== Zinc finger protein 484 (ZNF484) in Homo sapiens ==

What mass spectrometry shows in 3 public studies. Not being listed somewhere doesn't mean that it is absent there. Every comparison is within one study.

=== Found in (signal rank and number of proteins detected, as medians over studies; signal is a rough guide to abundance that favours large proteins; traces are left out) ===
* colon cancer cells  rank 870 of 6100 (1 study)

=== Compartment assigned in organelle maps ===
* nucleus  NCI-H1975 cells, NCI-H2009 cells, NCI-H727 cells

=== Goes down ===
* human HCT116 colorectal cancer cells; BRG1 knockout after 8 months vs early time point: 1.5x (n=2)